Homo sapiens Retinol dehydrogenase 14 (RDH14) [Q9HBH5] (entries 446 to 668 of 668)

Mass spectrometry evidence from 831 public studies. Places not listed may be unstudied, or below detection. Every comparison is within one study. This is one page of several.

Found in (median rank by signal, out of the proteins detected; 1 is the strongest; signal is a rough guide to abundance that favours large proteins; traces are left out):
  NCI-H929 cells	rank 4100 of 8500 (1 study)
  AC16 cells	rank 3500 of 6500 (2 studies, 2700 to 4400)
  cultured breast cell line	rank 3700 of 6900 (1 study)
  SNU-C5 cells	rank 3900 of 8000 (1 study)
  HBEC3-KT cells	rank 3000 of 4600 (1 study)
  HaCaT cells (Homo sapiens with Human alphaherpesvirus 1)	rank 3400 of 5800 (1 study)
  HEK293 Flp-In cells	rank 4100 of 8400 (1 study)
  RCC4 cells	rank 3500 of 6300 (1 study)
  tumor pericytes	rank 3300 of 5600 (1 study)
  organotypic epidermis	rank 3600 of 6700 (1 study)
  HMy2.C1R cells	rank 3900 of 7700 (1 study)
  high-grade glioma	rank 3000 of 4600 (1 study)
  Mast97 cells	rank 4200 of 8700 (1 study)
  kidney endothelial cells	rank 4100 of 8500 (1 study)
  HEL92.1.7 cells	rank 3400 of 5800 (1 study)
  THP-1 macrophages	rank 3300 of 5600 (4 studies, 3300 to 4100)
  Kasumi-1 cells	rank 3200 of 5200 (2 studies, 3000 to 3400)
  N/TERT keratinocytes	rank 3100 of 4700 (1 study)
  KG-1 cells	rank 3500 of 6000 (1 study)
  GAMG cells	rank 3800 of 7000 (2 studies, 3400 to 4200)
  OV81.2 cells	rank 3900 of 7200 (1 study)
  THP-1 macrophages (Homo sapiens with Vaccinia virus)	rank 3900 of 7200 (1 study)
  neural progenitor cells	rank 3900 of 7300 (3 studies, 2700 to 4700)
  SET-2 cells	rank 3500 of 5900 (1 study)
  lung endothelial cells	rank 4200 of 8500 (1 study)
  urinary bladder	rank 3100 of 4600 (1 study)
  WM239A cells	rank 3900 of 7200 (1 study)
  dermal microvascular endothelial cells	rank 3700 of 6500 (1 study)
  U-937 cells	rank 3700 of 6400 (3 studies, 3100 to 4100)
  aortic endothelial cells	rank 4300 of 8600 (1 study)
  bronchial epithelial cells	rank 3400 of 5500 (1 study)
  EBC-1 cells	rank 3900 of 7100 (1 study)
  osteoblasts	rank 3900 of 7100 (1 study)
  2-cell embryo	rank 3600 of 6100 (1 study)
  blood neutrophils	rank 3300 of 5000 (1 study)
  PLB-985 cells	rank 3600 of 5900 (1 study)
  NT2-D1 cells	rank 3200 of 4800 (1 study)
  gingival fibroblasts (Homo sapiens with Human alphaherpesvirus 1)	rank 3400 of 5200 (1 study)
  SK-N-SH cells (Homo sapiens with Severe acute respiratory syndrome coronavirus 2)	rank 3200 of 4600 (1 study)
  PL-21 cells	rank 3500 of 5700 (1 study)
  brain endothelial cells	rank 4400 of 8500 (1 study)
  HFFF2 cells (Homo sapiens with Human betaherpesvirus 5)	rank 3900 of 6800 (1 study)
  HAP1 cells	rank 4000 of 7100 (9 studies, middle half 3800 to 4400)
  umbilical vein endothelial cells	rank 3800 of 6200 (2 studies, 3500 to 4000)
  NCI-H292 cells	rank 3700 of 6000 (1 study)
  iPSC-derived astrocytes (Homo sapiens with JC polyomavirus)	rank 4200 of 7600 (1 study)
  iPSC-derived myoblasts	rank 3600 of 5700 (1 study)
  bronchial epithelial cells (Homo sapiens with Severe acute respiratory syndrome-related coronavirus)	rank 3500 of 5400 (1 study)
  A375 cells	rank 3900 of 6400 (8 studies, middle half 3500 to 4100)
  MOLT-4 cells	rank 3400 of 5000 (1 study)
  NB4 cells	rank 3700 of 6000 (1 study)
  bronchial epithelial cells (Homo sapiens with Severe acute respiratory syndrome coronavirus 2)	rank 3600 of 5400 (1 study)
  cardiac endothelial cells	rank 4500 of 8400 (1 study)
  SIG-M5 cells	rank 3700 of 5800 (1 study)
  mesangial cells	rank 4100 of 6800 (1 study)
  colorectal cancer organoids	rank 3900 of 6300 (2 studies, 3800 to 4000)
  iPSC-derived neuronal cells	rank 4300 of 7600 (1 study)
  OCI-AML2 cells	rank 3600 of 5200 (2 studies, 3100 to 4100)
  renal proximal tubular epithelial cells	rank 4000 of 6400 (1 study)
  renal proximal tubular epithelial cells (Homo sapiens with BK polyomavirus)	rank 4000 of 6400 (1 study)
  GP2d cells	rank 3900 of 6200 (1 study)
  HEL cells	rank 3700 of 5500 (1 study)
  THP-1 cells	rank 3900 of 6000 (7 studies, 2100 to 4400)
  Panc 10.05 cells	rank 3700 of 5500 (1 study)
  pleura	rank 3800 of 5500 (1 study)
  EOL-1 cells	rank 3900 of 5900 (1 study)
  KBM-7 cells	rank 4500 of 7500 (1 study)
  JJN-3 cells	rank 4700 of 8400 (1 study)
  HFFF2 cells	rank 4200 of 6700 (1 study)
  JeKo-1 cells	rank 3900 of 5500 (1 study)
  SNU-423 cells	rank 4200 of 6600 (1 study)
  testis	rank 3900 of 5700 (1 study)
  MelJuSo cells	rank 4300 of 6700 (1 study)
  HFFF-TERT fibroblasts (Homo sapiens with human cytomegalovirus)	rank 4500 of 7300 (1 study)
  MM6 cells	rank 4000 of 5900 (1 study)
  osteosarcoma cells	rank 4400 of 7100 (1 study)
  SW620 cells	rank 4400 of 6800 (3 studies, 3200 to 4500)
  OCI-AML5 cells	rank 4100 of 5900 (1 study)
  lymphoma cell lines	rank 5200 of 9100 (1 study)
  Hep3B2.1-7 cells	rank 4400 of 6600 (1 study)
  hippocampal graft (Homo sapiens with Mus musculus)	rank 4800 of 7600 (1 study)
  OVCAR-8 cells	rank 4500 of 6600 (1 study)
  head and neck squamous cell carcinoma tumor	rank 5300 of 9200 (1 study)
  urothelial cells (Homo sapiens with BK polyomavirus)	rank 4900 of 7500 (1 study)
  urothelial cells	rank 5000 of 7500 (1 study)
  LM2 cells	rank 5100 of 7400 (1 study)
  D283 Med cells	rank 5800 of 9600 (1 study)
  Flp-In 293 cells	rank 5300 of 7700 (1 study)

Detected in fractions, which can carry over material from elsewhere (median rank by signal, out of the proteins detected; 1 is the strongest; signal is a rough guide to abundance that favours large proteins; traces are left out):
  SUM159PT cells, lipid droplets	rank 140 of 620 (1 study)
  HEK293T cells, REEP5-positive ER membrane vesicles	rank 360 of 3700 (1 study)
  HEK293T cells, lysosomes	rank 330 of 2700 (1 study)
  A549 cells, late endosomes (Homo sapiens with Influenza A virus)	rank 600 of 7200 (1 study)
  retinal pigment epithelium, mitochondria-enriched fraction	rank 550 of 4100 (1 study)
  ARPE-19 cells, late endosomes	rank 450 of 2400 (1 study)
  lung adenocarcinoma cell lines, membranes	rank 440 of 2200 (1 study)
  K562 cells, mitochondria	rank 540 of 3100 (1 study)
  THP-1 macrophages, lipid droplets	rank 400 of 1600 (1 study)
  HEK293 cells, mitochondria	rank 950 of 7000 (2 studies, 520 to 1400)
  HCT116 cells, mitochondria	rank 610 of 2700 (1 study)
  SH-SY5Y cells, mitochondria	rank 660 of 3000 (1 study)
  SK-N-BE(2)-C cells, plasma membrane	rank 860 of 4900 (1 study)
  SK-N-AS cells, plasma membrane	rank 830 of 4400 (1 study)
  MDA-MB-231 cells, membranes	rank 840 of 4300 (1 study)
  K562 cells, mitochondria insoluble fraction	rank 710 of 2700 (1 study)
  cerebral cortex, synaptoneurosomes	rank 1000 of 5400 (1 study)
  liver, microsomes	rank 960 of 3800 (1 study)
  SHEP21N cells, membranes	rank 920 of 3200 (1 study)
  retina, RIPA buffer extract	rank 1200 of 4600 (1 study)
  IMR-5 cells, plasma membrane	rank 1200 of 4500 (1 study)
  SH-SY5Y cells, plasma membrane	rank 1200 of 4600 (1 study)
  glioblastoma cells, mitochondria-associated membranes	rank 1500 of 7500 (1 study)
  neuroblastoma xenograft, plasma membrane	rank 1200 of 4400 (1 study)
  HEK293T cells, microsomes	rank 1400 of 6400 (1 study)
  A549 cells, early endosomes (Homo sapiens with Influenza A virus)	rank 1600 of 7400 (1 study)
  NBL-S cells, plasma membrane	rank 1300 of 4800 (1 study)
  engineered vascular tissue, ECM-enriched extract (guanidine)	rank 1700 of 7800 (1 study)
  angular gyrus, Sarkosyl-soluble fraction	rank 1200 of 4000 (1 study)
  hippocampus, lysis buffer extract	rank 1300 of 4300 (1 study)
  NGP cells, plasma membrane	rank 1600 of 5500 (1 study)
  engineered vascular tissue, soluble extract	rank 1900 of 8100 (1 study)
  cerebral cortex, microvessels	rank 1700 of 6100 (1 study)

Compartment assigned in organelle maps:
  endoplasmic reticulum	MRC-5 cells, fibroblasts, liver, HEK293 cells, SGBS adipocytes, THP-1 cells, A549 cells

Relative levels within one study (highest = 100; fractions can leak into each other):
  HCC1419 cells 100, MDA-MB-157 cells 69, BT-20 cells 61, MCF7 cells 56, down to HCC38 cells 43
  hepatocytes 100, hepatic stellate cells 50, Kupffer cells 31, liver sinusoidal endothelial cells 19
  HL-60 cells 100, MM1 cells 53, ME-1 cells 52, RS4;11 cells 45, down to THP-1 cells 17
  SK-MEL-3 cells 100, SH-4 cells 70, G-361 cells 63, A375 cells 57, down to SK-MEL-1 cells 45
  COG-LL-355h cells 100, COG-LL-394h cells 98, COG-LL-402h cells 80, MN-60 cells 77, down to CCRF-CEM cells 36
  COR-L24 cells 100, SU.86.86 cells 69, TT cells 57, KYSE-270 cells 45
  SNU-182 cells 100, PLC/PRF/5 cells 67, HepG2 cells 61, HLE cells 33, down to Huh7 cells 13
  PANC-1 cells 100, HPAC cells 92, SW1990 cells 92, MIA PaCa-2 cells 60, down to AsPC-1 cells 16
  SNU-182 cells 100, PLC/PRF/5 cells 67, HepG2 cells 61, PH5CM-LTb1 cells 34, down to Huh7 cells 13
  fractions of HEK293T cells: REEP5-positive ER membrane vesicles 100, microsomes 18, whole 16
  fractions of HEK293T cells: SEC61b-positive ER membrane vesicles 100, microsomes 24, whole 13

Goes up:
  6 Gy irradiation (48 h) vs untreated, in PBRM1 knockout cells, in human 1BR3-hTERT immortalized fibroblasts: 1.3× (n=2)
  osteogenic induction for 14 days vs growth medium (day 0), mock control cells, in human ASC/TERT1 adipose-derived mesenchymal stem cells carrying an empty vector: 2.4× (n=3)
  osteogenic induction for 14 days vs growth medium (day 0), control shRNA cells, in human ASC/TERT1 adipose-derived mesenchymal stem cells carrying a control shRNA vector: 2× (n=3)
  cortical organoids (IDMA medium) vs undifferentiated iPSCs, in 10-week cortical organoids differentiated from human induced pluripotent stem cells vs human induced pluripotent stem cells (UCLiOO017-A-1 line): 1.8× (n=3)
  cortical organoids (BrainPhys medium) vs undifferentiated iPSCs, in 10-week cortical organoids differentiated from human induced pluripotent stem cells vs human induced pluripotent stem cells (UCLiOO017-A-1 line): 2.1× (n=3)
  STM METTL3 inhibitor vs DMSO, in cultured human cells: 1.9× (n=4)
  30 days of differentiation vs undifferentiated stem cells, in human neocortex-derived neuroepithelial stem cell cultures: 1.9× (n=3)
  60 days of differentiation vs undifferentiated stem cells, in human neocortex-derived neuroepithelial stem cell cultures: 3.4× (n=3)
  90 days of differentiation vs undifferentiated stem cells, in human neocortex-derived neuroepithelial stem cell cultures: 3× (n=3)
  120 days of differentiation vs undifferentiated stem cells, in human neocortex-derived neuroepithelial stem cell cultures: 2.7× (n=2)
  gefitinib-resistant HCC827/GR vs parental HCC827, in human HCC827 lung adenocarcinoma cells: 1.9× (n=3)
  MRPS31 knockout vs wild type, in human HEK293 cells: 2× (n=4)
  hypoxia (1% O2, 1 week) vs normoxia (21% O2), in human HEK293 wild-type cells: 2× (n=3)
  doxycycline-induced SPG7 E409Q vs uninduced (DMSO), in human HEK cells with inducible His-tagged SPG7: 2.1× (n=5)
  HCMV infection (72 h) vs mock, in wild-type cells, in human HFF-1 foreskin fibroblasts: 1.7× (n=4)
  HCMV infection (48 h) vs mock, in ZAP knockout cells, in human HFF-1 foreskin fibroblasts: 1.5× (n=4)
  Inflachromene (5 days) vs untreated, in proliferative early-passage human IMR90 lung fibroblasts: 1.7× (n=3)
  Ngn2-induced neurons (18 days) vs hiPSCs, in human hiPSC-derived Ngn2-induced neurons vs human hiPSCs: 2× (n=2)
  day 60 vs day 5 of maturation, wild type, in human iPSC-derived cardiomyocytes: 7.2× (n=3)
  day 60 vs day 5 of maturation, cTnC D65A mutant, in human iPSC-derived cardiomyocytes: 2.5× (n=3)
  day 17 of differentiation vs day 0, in human induced pluripotent stem cells differentiated into keratinocytes in culture: 1.6× (n=5)
  day 4 of differentiation vs day 0 iPSCs, in human Ff-I01 iPSCs differentiated into hepatocyte-like cells in 2D culture: 1.6× (n=2)
  day 7 of differentiation vs day 0 iPSCs, in human Ff-I01 iPSCs differentiated into hepatocyte-like cells in 2D culture: 2.5× (n=3)
  day 9 of differentiation vs day 0 iPSCs, in human Ff-I01 iPSCs differentiated into hepatocyte-like cells in 2D culture: 2× (n=3)
  day 11 of differentiation vs day 0 iPSCs, in human Ff-I01 iPSCs differentiated into hepatocyte-like cells in 2D culture: 2.2× (n=3); this study has 3 more such comparisons
  chromophobe renal cell carcinoma tumour vs adjacent healthy kidney tissue, in adjacent non-tumour kidney tissue from patients with chromophobe renal cell carcinoma: quantified only in chRCC tumour (n=10)
  compound T (48 h) vs DMSO, in human LNCaP cells: 1.7× (n=3)
  lung adenocarcinoma vs squamous cell carcinoma, in formalin-fixed paraffin-embedded non-small cell lung cancer tissue: 1.8× (n=14)
  STARD7 shRNA knockdown vs control shRNA, in human MCF7 breast cancer cells: 1.6× (n=3)
  radioresistant vs parental (radiosensitive), in human MDA-MB-231 triple-negative breast cancer cells: 1.6× (n=3)
  TA shRNA knockdown vs wild type (10 days), in human MKL-1 Merkel cell carcinoma cells: 1.7× (n=3)
  doxycycline-induced CDS2 knockout vs DMSO vehicle, in human OMM2.5 uveal melanoma cells expressing Cas9 with a doxycycline-inducible CDS2 sgRNA: 1.5× (n=3)
  500 nM brequinar (7 days) vs DMSO, in human PaTu-8902 pancreatic cancer cells: 1.6× (n=3)
  5 uM brequinar (7 days) vs DMSO, in human PaTu-8902 pancreatic cancer cells: 1.7× (n=3)
  PC3 prostate cancer cells vs benign RWPE-1 cells, both in MEM, in human PC3 prostate cancer cells vs human RWPE-1 benign prostate epithelial cells: 1.5× (n=3)
  compound T (48 h) vs DMSO, in human PC3 cells: 1.5× (n=3)
  day 3 vs day 0 of neuronal induction, 2D culture, in human ReNcell neural stem cells differentiated into neurons: 1.4× (n=2)
  day 8 vs day 0 of neuronal induction, 2D culture, in human ReNcell neural stem cells differentiated into neurons: 1.4× (n=2)
  retinoic acid (7 days) vs vehicle, in human SH-SY5Y neuroblastoma cells: quantified only in RA 7 d (n=3)
  retinoic acid in 10% FBS for 6 days vs undifferentiated, in human SH-SY5Y neuroblastoma cells: 3.1× (n=3)
  retinoic acid then retinoic acid plus TPA in 10% FBS for 6 days vs undifferentiated, in human SH-SY5Y neuroblastoma cells: 2.8× (n=3)
  retinoic acid in 3% FBS for 6 days vs undifferentiated, in human SH-SY5Y neuroblastoma cells: 2.7× (n=3)
  Semliki Forest virus infection vs mock, in human THP-1 cells: 3.5× (n=4)
  MVA infection (12 h) vs mock-infected (12 h), in PMA-differentiated human THP-1 macrophages: 1.4× (n=2)
  MVA infection with cytosine arabinoside (12 h) vs mock-infected (12 h), in PMA-differentiated human THP-1 macrophages: 1.3× (n=2)

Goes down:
  EBV infection (2 days) vs uninfected, in primary B cells isolated from human peripheral blood and cultured: 1.3× (n=3)
  EBV infection (4 days) vs uninfected, in primary B cells isolated from human peripheral blood and cultured: 2.1× (n=3)
  EBV infection (7 days) vs uninfected, in primary B cells isolated from human peripheral blood and cultured: 2× (n=3)
  EBV infection (14 days) vs uninfected, in primary B cells isolated from human peripheral blood and cultured: 1.9× (n=3)
  EBV infection (28 days) vs uninfected, in primary B cells isolated from human peripheral blood and cultured: 2× (n=3)
  3D culture vs 2D culture, in human C3A hepatocellular carcinoma cells: 1.7× (n=3)
  colorectal cancer vs adenoma, in colorectal carcinoma tissue vs colorectal adenoma tissue: 1.6× (n=30)
  neoplastic parenchyma vs histologically healthy acinar parenchyma, in microdissected parenchymal regions of pancreas from pancreatic ductal adenocarcinoma patients: 2× (n=9)
  LYSET knockout vs wild type, in lysosomes purified from human HEK293T cells: 2.2× (n=3)
  HNF4A DNA-binding domain deletion vs wild type, at day 9, in hepatic progenitor cells (day 9 of differentiation) derived from human embryonic stem cells: 1.6× (n=4)
  day 1 vs day 0 of neuronal differentiation, in H9 human embryonic stem cells differentiating into induced neurons by NGN2 induction: 1.3× (n=2)
  day 2 vs day 0 of neuronal differentiation, in H9 human embryonic stem cells differentiating into induced neurons by NGN2 induction: 1.5× (n=2)
  day 4 vs day 0 of neuronal differentiation, in H9 human embryonic stem cells differentiating into induced neurons by NGN2 induction: 1.5× (n=2)
  day 6 vs day 0 of neuronal differentiation, in H9 human embryonic stem cells differentiating into induced neurons by NGN2 induction: 1.5× (n=2)
  day 12 vs day 0 of neuronal differentiation, in H9 human embryonic stem cells differentiating into induced neurons by NGN2 induction: 1.3× (n=2)
  iPSC 201B7 vs parental dermal fibroblasts, in human induced pluripotent stem cells 201B7 vs human dermal fibroblasts HDF1388 in culture: 2.3× (n=3)
  lesional vs non-lesional skin of psoriasis patients, in laser-microdissected inner epidermis (excluding stratum corneum) of human skin biopsies: 1.5× (n=8)
  lesional psoriasis skin vs healthy control skin, in laser-microdissected inner epidermis (excluding stratum corneum) of human skin biopsies: 1.5× (n=8)
  day 10 of neuronal differentiation vs undifferentiated iPSCs, in human KOLF2.1J iPSCs differentiated into neurons in culture: 1.6× (n=5)
  RNF19B activation vs non-targeting control, both after CTL019 CAR-T cells, in human JeKo-1 mantle cell lymphoma cells with CRISPR activation: 1.5× (n=3)
  chronic BRAF-inhibitor resistant vs parental, both DMSO-treated, in human K029A melanoma cells: 1.3× (n=3)
  pancreatic ductal adenocarcinoma vs normal, in formalin-fixed paraffin-embedded pancreas tissue from people: 1.8× (n=9)
  long-term zinc treatment vs untreated, in human PC-3 prostate cancer cells: 1.6× (n=3)
  48 h after enzymatic dissociation vs undissociated monolayer, in human induced pluripotent stem cell-derived retinal pigment epithelium monolayers: 1.5× (n=3)
  H2O2 (60 min) vs untreated, in chromatin fraction of human U2OS cells: 1.5× (n=4)

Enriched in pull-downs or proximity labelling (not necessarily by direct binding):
  calnexin-HA pull-down vs untagged-cell pull-down, mock-infected, in anti-HA pull-downs of ER-enriched post-mitochondrial fractions from human A549 cells: 2.4× (n=6)
  V5-MSR1 pull-down vs V5-EGFP pull-down, both after IFNα, in anti-V5 pull-downs from human A549 cells expressing doxycycline-induced V5-tagged proteins: quantified only in MSR1 IFN (n=3)
  FLAG-PLIN5 pull-down vs FLAG-β-Gal pull-down, in anti-FLAG pull-downs from human AC16 cardiomyocytes: quantified only in PLIN5 wt IP (n=3)
  tcDNA TSB-C1 pull-down vs beads alone, in streptavidin bead pull-downs from lysates of differentiated human KM571 muscle cells: quantified only in tcDNA TSB-C1 (n=3)
  wild-type Sec61b pull-down with ER stress-inducing drug vs control pull-down, in Sec61b pull-downs from human HEK293 cells: quantified only in Sec61b WT + drug (n=2)
  FLAG-TOM20 pull-down vs control pull-down, in anti-FLAG pull-downs of mitochondria from human HEK293 Flp-In T-REx cells: 3.7× (n=4)
  FAM134B BiCAP pull-down vs control vector pull-down, in anti-GFP BiCAP pull-downs from human HEK293T cells co-expressing V1 and V2 constructs: 2.1× (n=3)
  lysosomal APEX2 (LAMP1) vs cytosolic APEX2 (NES), in streptavidin pull-downs of APEX2-biotinylated proteins from human HEK293T cells: 3× (n=3)
  late endosome/lysosome APEX2 (LAMTOR1) vs cytosolic APEX2 (NES), in streptavidin pull-downs of APEX2-biotinylated proteins from human HEK293T cells: 3.2× (n=3)
  TOMM22-FLAG pull-down vs empty vector pull-down, both after tBu-PhoX crosslinking, in anti-FLAG pull-downs from mitochondria of human HEK293T cells: 11× (n=5)
  PRICKLE2 miniTurboID vs miniTurboID alone, in streptavidin pull-downs of biotinylated proteins from human HEK293 T-REx cells expressing miniTurboID-V5: 3.4× (n=5)
  TLR7 probe vs IgG control, in streptavidin pull-downs of cell-surface proximity-labelled human MEL562 melanoma cells: 6.1× (n=3)

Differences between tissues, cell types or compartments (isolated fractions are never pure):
  late vs early endosomes, infected without amphotericin B, in Homo sapiens A549 cells: 3.5× higher (n=3)
  density fraction 4 (endo-lysosomal-enriched EVs) vs fraction 1 (plasma membrane-enriched EVs), in extracellular vesicles isolated by density gradient from postmortem brain tissue of individuals with Alzheimer's disease: 2× higher (n=8)
  cancer-associated fibroblasts vs cancer cell lines, in Homo sapiens: 2× higher (n=3)
  membrane/organelle fraction vs cytosol, resting cells, in Homo sapiens CD4+ T cells: 4.1× higher (n=3)
  microsomes vs cell lysate, in human HEK293T cells expressing cleavable epitope-tagged SEC61b: 1.6× higher (n=3)
  HepG2 cells vs PH5CH hepatocytes, in Homo sapiens: 2× higher (n=3)
  liver sinusoidal endothelial cells vs hepatocytes, in Homo sapiens: 4.9× lower (n=3)
  MoVes vs small EVs, in extracellular vesicles from human MDA-MB-231 breast cancer cells: 1.6× higher (n=3)